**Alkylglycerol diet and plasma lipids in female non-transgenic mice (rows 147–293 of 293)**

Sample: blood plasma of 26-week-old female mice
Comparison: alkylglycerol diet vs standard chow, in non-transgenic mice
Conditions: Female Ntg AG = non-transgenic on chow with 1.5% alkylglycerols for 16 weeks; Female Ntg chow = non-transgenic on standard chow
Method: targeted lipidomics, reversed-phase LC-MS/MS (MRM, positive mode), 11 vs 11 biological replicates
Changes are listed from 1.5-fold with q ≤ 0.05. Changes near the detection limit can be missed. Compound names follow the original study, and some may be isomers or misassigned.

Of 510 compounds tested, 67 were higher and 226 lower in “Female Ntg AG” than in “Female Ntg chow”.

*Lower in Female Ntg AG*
Name,Fold change
HexCer 18:2;O2/22:0,2.2x
PE 18:1_18:2,2.2x
PC 17:0_18:2,2.2x
SM 18:2;O2/18:1,2.2x
PE P-18:0/20:5,2.2x
TG 52:4,2.2x
PE P-18:1/22:4,2.2x
PC 17:0_22:6,2.2x
TG 54:5,2.2x
PI 16:0_20:4,2.2x
Cer 18:2;O2/24:1,2.1x
PC 18:0_18:1,2.1x
TG 56:7,2.1x
PC 14:0_20:4,2.1x
PI 16:0_16:0,2.1x
PC 17:0_18:1,2.1x
PC 40:7,2.1x
Cer 18:2;O2/22:0,2.1x
SM 18:1;O2/16:0,2.1x
PC 42:7,2.1x
Cer 18:1;O/24:1,2.1x
SM 17:1;O2/24:1,2.1x
PC P-15:0/20:4,2.1x
PC 32:2,2.1x
SM 18:2;O2/20:0,2.1x
TG 58:8,2.1x
PE 16:0_20:5,2.1x
DG 18:1_18:3,2.1x
Cer 18:2;O2/24:0,2x
PC 14:0_16:0,2x
Cer 18:1;O2/24:1,2x
SM 18:2;O2/23:0,2x
DE 22:6,2x
PI 17:0_18:2,2x
PI 38:5,2x
LPC 18:0,2x
PI 18:0_20:4,2x
CE 22:6,2x
PI 18:0_18:1,2x
CE 20:4,2x
PC 16:0_22:6,2x
CE 22:4,2x
PC 18:1_22:6,2x
PC P-16:0/14:0,2x
PC O-46:8,2x
SM 18:2;O2/17:0,2x
HexCer 18:1;O2/24:1,2x
SM 40:1;O2,2x
PC 38:7,2x
PE P-17:0/20:4,2x
PI 36:2,2x
TG 50:3,1.9x
PI 17:0_20:4,1.9x
Cer 17:1;O2/23:0,1.9x
DG 18:2_22:6,1.9x
SM 17:1;O2/16:0,1.9x
TG 56:6,1.9x
PE 16:0_20:3,1.9x
LPC 19:0,1.9x
PC 15-MHDA_18:1,1.9x
PA 36:4,1.9x
PE 18:0_18:2,1.9x
CE 22:5,1.9x
SM 44:2;O2,1.9x
PE 18:0_20:4,1.9x
PC 15-MHDA_20:4,1.9x
SM 18:1;O2/14:0 or SM 16:1;O2/16:0,1.9x
SM 40:4;O2,1.8x
PC 33:1,1.8x
LPC 20:0,1.8x
LPC 22:1,1.8x
PC 16:0_16:0,1.8x
PC 15:0_20:3,1.8x
LPC 20:5,1.8x
LPE 18:0,1.8x
DG 18:2_18:2,1.8x
PG 34:1,1.8x
PE 16:0_18:2,1.8x
DE 20:4,1.8x
PG 36:1,1.8x
SM 34:3;O2,1.8x
PIP 38:4,1.8x
PC 31:0,1.8x
PA 36:1,1.8x
PC 39:5,1.8x
PC 16:0_18:1,1.8x
Cer 19:1;O2/24:0,1.8x
CAR 24:0,1.8x
TG 54:4,1.8x
PE P-18:0/18:1,1.8x
PE 18:1_18:1,1.8x
PC 14:0_22:6,1.8x
PC P-17:0/20:4,1.8x
Cer 18:2;O2/23:0,1.8x
LPC 18:3,1.7x
HexCer 18:1;O2/22:0,1.7x
PC 16:1_20:4,1.7x
PI 34:1,1.7x
DG 18:2_20:4,1.7x
PE P-18:0/22:4,1.7x
PC 15-MHDA_18:2,1.7x
PC 16:1_18:2,1.7x
PE 16:0_16:0,1.7x
PE 38:5,1.7x
PC 32:1,1.7x
TG 52:3,1.7x
PE 16:0_18:1,1.7x
PC 34:2;O,1.7x
PI 18:0_20:2,1.7x
PE 18:1_22:6,1.7x
SM 44:1;O2,1.7x
CE 15:0,1.7x
PA 36:2,1.7x
SM 18:1;O2/24:0,1.6x
LPC 17:0,1.6x
LPC 22:4,1.6x
Cer 18:0;O/24:1,1.6x
PC 15:0_22:6,1.6x
PC 15-MHDA_22:6,1.6x
CE 22:6;O,1.6x
PE 18:0_22:5,1.6x
TG 48:2,1.6x
SM 41:1;O2,1.6x
PI 38:6,1.6x
CE 20:3,1.6x
PI 18:0_22:5,1.6x
LPC 19:1,1.6x
PC 36:6,1.6x
PI 16:0_16:1,1.6x
PC 31:1,1.6x
TG 48:3,1.6x
PI 18:0_22:6,1.6x
DG 18:1_18:2,1.6x
PE P-17:0/22:6,1.6x
CE 16:0,1.6x
PE 16:0_20:4,1.6x
Cer 17:1;O2/24:0,1.6x
PI 16:0_20:3,1.6x
PE 18:0_22:4,1.6x
PC 18:0_20:3,1.6x
PE 17:0_20:4,1.5x
PC 36:4;O,1.5x
PC 16:1_22:6,1.5x
LPE 18:1,1.5x
Cholesterol,1.5x
Cer 18:1;O2/22:0,1.5x
PC 35:5,1.5x